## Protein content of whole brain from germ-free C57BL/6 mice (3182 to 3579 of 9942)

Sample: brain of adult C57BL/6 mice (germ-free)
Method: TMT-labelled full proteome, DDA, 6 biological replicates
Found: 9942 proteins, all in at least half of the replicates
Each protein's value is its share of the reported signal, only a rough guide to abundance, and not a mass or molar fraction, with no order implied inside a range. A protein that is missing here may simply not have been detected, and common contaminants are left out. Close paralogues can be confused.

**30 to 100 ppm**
gene,accession
Aars2,Q14CH7
Abcb10,Q9JI39
Abhd11,Q8K4F5
Abhd14b,Q8VCR7
Actl6b,Q99MR0
Adcy3,Q8VHH7
Agfg2,Q80WC7
Agtpbp1,Q641K1
Ahsg,P29699
Aida,Q8C4Q6
Akt3,Q9WUA6
Aldh3b1,Q80VQ0
Amot,Q8VHG2
Ankib1,Q6ZPS6
Ankrd13d,Q6PD24
Ankrd34b,Q3UUF8
Apbb1,Q9QXJ1
Apoa4,P06728
Apoo,Q9DCZ4
Arf4,P61750
Arf6,P62331
Arhgef10,Q8C033
Arhgef6,Q8K4I3
Arid1b,E9Q4N7
Arpin,Q9D0A3
Ascc3,E9PZJ8
Asph,Q8BSY0
Atpaf1,Q811I0
Atxn1,P54254
AW551984,Q8BGF0
Babam1,Q3UI43
Bcs1l,Q9CZP5
Becn1,O88597
Bicd2,Q921C5
Bltp2,Q5SYL3
Bnip1,Q6QD59
Borcs5,Q9D920
Brinp1,Q920P3
C1qa,P98086
C1qtnf4,Q8R066
C2cd5,Q7TPS5
Camlg,P49070
Capns1,O88456
Cavin2,Q63918
Ccdc85a,Q5SP85
Ccny,Q8BGU5
Ccs,Q9WU84
Cd2ap,Q9JLQ0
Cd38,P56528
Cdc23,Q8BGZ4
Cdc73,Q8JZM7
Cdk5rap3,Q99LM2
Cdkn1b,P46414
Ces1c,P23953
Cetn2,Q9R1K9
Chdh,Q8BJ64
Chmp7,Q8R1T1
Clec2l,P0C7M9
Clpx,Q9JHS4
Clstn3,Q99JH7
Cmip,Q9D486
Cmtm4,Q8CJ61
Cnn3,Q9DAW9
Cnnm1,Q0GA42
Cnot10,Q8BH15
Cntfr,O88507
Cntnap5a,Q0V8T9
Coa7,Q921H9
Cobll1,Q3UMF0
Cog3,Q8CI04
Col1a2,Q01149
Col6a2,Q02788
Commd2,Q8BXC6
Cops7b,Q8BV13
Cpne9,Q1RLL3
Cpt1c,Q8BGD5
Crtc1,Q68ED7
Csdc2,Q91YQ3
Cspg4,Q8VHY0
Ctbp2,P56546
Ctnnbl1,Q9CWL8
Cttnbp2nl,Q99LJ0
Cyria,Q8BHZ0
Cyth1,Q9QX11
Dag1,Q62165
Dcakd,Q8BHC4
Decr1,Q9CQ62
Dennd10,Q9D8N2
Dennd11,Q3UHG7
Dennd4c,A6H8H2
Des,P31001
Dgkd,E9PUQ8
Dhcr7,O88455
Dhdh,Q9DBB8
Dhx36,Q8VHK9
Dhx57,Q6P5D3
Dido1,Q8C9B9
Diras1,Q91Z61
Dkc1,Q9ESX5
Dnajb11,Q99KV1
Dnajb5,O89114
Dnajc19,Q9CQV7
Dnmt1,P13864
Dop1b,Q3UHQ6
Dusp3,Q9D7X3
Dyrk1a,Q61214
Dzip3,Q7TPV2
Efnb3,O35393
Eif2b5,Q8CHW4
Eif6,O55135
Elavl3,Q60900
Elmod1,Q3V1U8
Emb,P21995
Enpep,P16406
Epdr1,Q99M71
F3,P20352
Fabp1,P12710
Faf1,P54731
Fam107b,Q3TGF2
Fam110b,Q8C739
Fam171a1,A2ATK9
Fam234b,Q8BYI8
Fam91a1,Q3UVG3
Fat3,Q8BNA6
Fbxl15,Q91W61
Fbxl20,Q9CZV8
Fcsk,Q7TMC8
Fdxr,Q61578
Fhip2a,Q8CDM8
Fhit,O89106
Fhl2,O70433
Fibp,Q9JI19
Foxk1,P42128
Frmd4a,Q8BIE6
Frmpd3,A0A140LIW3
Fto,Q8BGW1
Fxr2,Q9WVR4
Fyttd1,Q91Z49
Gabarapl1,Q8R3R8
Gatad2b,Q8VHR5
Gatd1,Q8BFQ8
Gatm,Q9D964
Gba2,Q69ZF3
Gga3,Q8BMI3
Ggps1,Q9WTN0
Gigyf1,Q99MR1
Git2,Q9JLQ2
Gm2a,Q60648
Gmppb,Q8BTZ7
Gng4,P50153
Gnpda1,O88958
Golga5,Q9QYE6
Gprc5b,Q923Z0
Grik3,B1AS29
Gstm7,Q80W21
Gtf3c1,Q8K284
Haghl,Q9DB32
Hax1,O35387
Hdac1,O09106
Hdac4,Q6NZM9
Hectd3,Q3U487
Hint2,Q9D0S9
Hist1h2af,Q8CGP5
Hmbs,P22907
Hook1,Q8BIL5
Hs1bp3,Q3TC93
Hspa1l,P16627
Hspb1,P14602
Htra2,Q9JIY5
Ica1,P97411
Idi1,P58044
Ikbkb,O88351
Il1rap,Q61730
Ilkap,Q8R0F6
Ints1,Q6P4S8
Irf2bp1,Q8R3Y8
Irf3,P70671
Isca1,Q9D924
Itch,Q8C863
Itga6,Q61739
Itgam,P05555
Itih3,Q61704
Jakmip2,D3YXK0
Kcna3,P16390
Kcnip4,Q6PHZ8
Kdm1a,Q6ZQ88
Khdrbs3,Q9R226
Kif1b,Q60575
Kif3c,O35066
Klc4,Q9DBS5
Klhl22,Q99JN2
Kpna3,O35344
Kpna6,O35345
Lamb1,P02469
Lars2,Q8VDC0
Ldah,Q8BVA5
Letmd1,Q924L1
Lima1,Q9ERG0
Lrsam1,Q80ZI6
Lsm6,P62313
Lxn,P70202
Lypla1,P97823
Maea,Q4VC33
Man2c1,Q91W89
Mast4,Q811L6
Mat2b,Q99LB6
Mcat,Q8R3F5
Mccc2,Q3ULD5
Mcf2l,Q64096
Mctp1,E9PV86
Mfn1,Q811U4
Mical1,Q8VDP3
Mief1,Q8BGV8
Mipep,A6H611
Mmaa,Q8C7H1
Mmab,Q9D273
Mogs,Q80UM7
Mpc2,Q9D023
Mrpl1,Q99N96
Mrpl11,Q9CQF0
Mrps15,Q9DC71
Mrps26,Q80ZS3
Mrps30,Q9D0G0
Mrps9,Q9D7N3
Msrb2,Q78J03
Mtif2,Q91YJ5
Mtss1,Q8R1S4
Mvk,Q9R008
Mvp,Q9EQK5
Myh1,Q5SX40
Myo1c,Q9WTI7
Nacad,Q5SWP3
Ndufa5,Q9CPP6
Ndufb2,Q9CPU2
Ndufb3,Q9CQZ6
Neb,A0A571BF58
Nf2,P46662
Nfix,P70257
Nfu1,Q9QZ23
Nhlrc2,Q8BZW8
Nipbl,Q6KCD5
Nlgn3,Q8BYM5
Nop58,Q6DFW4
Nova1,Q9JKN6
Nrbp2,Q91V36
Nsun2,Q1HFZ0
Nub1,P54729
Nudt16,Q6P3D0
Nudt21,Q9CQF3
Nudt3,Q9JI46
Nudt9,Q8BVU5
Nyap2,Q8BM65
Odr4,Q4PJX1
Ogfod1,Q3U0K8
Ogfr,Q99PG2
Ogfrl1,Q8VE52
Optn,Q8K3K8
Osbpl10,S4R1M9
Osbpl9,A2A8Z1
Otulin,Q3UCV8
Oxnad1,Q8VE38
P0C913,P0C913
Parva,Q9EPC1
Pcdh17,E9PXF0
Pcdh19,Q80TF3
Pcdhgc5,Q91XW9
Pcm1,Q9R0L6
Pdcd10,Q8VE70
Pdlim1,O70400
Peak1,Q69Z38
Pfkfb2,P70265
Pgm2,Q7TSV4
Phactr2,B1AVP0
Phactr3,Q8BYK5
Phaf1,Q922R1
Phf2,Q9WTU0
Phospho1,Q8R2H9
Pik3c2a,Q61194
Pla2g6,P97819
Pnma8b,G3X9N3
Pnpla6,Q3TRM4
Pogz,Q8BZH4
Ppat,Q8CIH9
Ppig,A2AR02
Ppox,P51175
Ppp1r1a,Q9ERT9
Ppp6r1,Q7TSI3
Prdx4,O08807
Prmt8,Q6PAK3
Prpf4,Q9DAW6
Psme2,P97372
Psme3ip1,Q91WE2
Ptcd3,Q14C51
Ptgr2,Q8VDQ1
Ptpn4,Q9WU22
Qrsl1,Q9CZN8
Rab15,Q8K386
Rab22a,P35285
Rab23,P35288
Rars2,Q3U186
Rasgrp1,Q9Z1S3
Rcc1,Q8VE37
Rcn2,Q8BP92
Reln,Q60841
Rer1,Q9CQU3
Rftn1,Q6A0D4
Rgs8,Q8BXT1
Ric8a,Q3TIR3
Ric8b,Q80XE1
Robo1,O89026
Romo1,P60603
Rps6ka3,P18654
Rps6kc1,Q8BLK9
Rragc,Q99K70
Rrp12,Q6P5B0
Rufy2,Q8R4C2
Sarm1,Q6PDS3
Sars2,Q9JJL8
Scarb2,O35114
Scg3,P47867
Scn8a,Q9WTU3
Sdf4,Q61112
Sema4b,Q62179
Sema4d,O09126
Serpina3k,P07759
Serpinb9,O08797
Set,Q9EQU5
Sf3b4,Q8QZY9
Sf3b6,P59708
Shisa9,Q9CZN4
Sirt5,Q8K2C6
Slc22a23,Q3UHH2
Slc27a1,Q60714
Slc2a13,Q3UHK1
Slc9a6,A1L3P4
Smarca4,Q3TKT4
Smarcb1,Q9Z0H3
Smarcd1,Q61466
Smarce1,O54941
Snrpf,P62307
Snx12,O70493
Specc1l,Q2KN98
Spryd4,Q91WK1
Srp14,P16254
Stambp,Q9CQ26
Stat5b,P42232
Stau1,Q9Z108
Strada,Q3UUJ4
Stx8,O88983
Supt6h,Q62383
Swap70,Q6A028
Syap1,Q9D5V6
Syne2,Q6ZWQ0
Synpo2,Q91YE8
Syt17,Q920M7
Tacc2,Q9JJG0
Tbc1d4,Q8BYJ6
Tbcc,Q8VCN9
Tcf20,Q9EPQ8
Tcf25,Q8R3L2
Tfip11,Q9ERA6
Tial1,P70318
Timm13,P62075
Tmed7,D3YZZ5
Tmem109,Q3UBX0
Tmem163,Q8C996
Tnpo1,Q8BFY9
Tpd52,Q62393
Tpm2,P58774
Trappc13,Q3TIR1
Ttc39c,Q8VE09
Txnrd2,Q9JLT4
Tyro3,P55144
Uba3,Q8C878
Uba5,Q8VE47
Ube2q1,Q7TSS2
Ube3b,Q9ES34
Ubl5,Q9EPV8
Ublcp1,Q8BGR9
Ubr2,Q6WKZ8
Ubxn4,Q8VCH8
Unc80,Q8BLN6
Uqcc2,Q9CQY6
Uqcr10,Q8R1I1
Uroc1,Q8VC12
Usp34,Q6ZQ93
Vps39,Q8R5L3
Vti1a,O89116
Wars2,Q9CYK1
Wasl,Q91YD9
Wdr20,Q3UWE6
Wdr81,Q5ND34
Wdr91,Q7TMQ7
Xpot,Q9CRT8
Zfyve9,A2A8R0
Zmynd8,A2A484
Znf326,O88291
Znf512,Q69Z99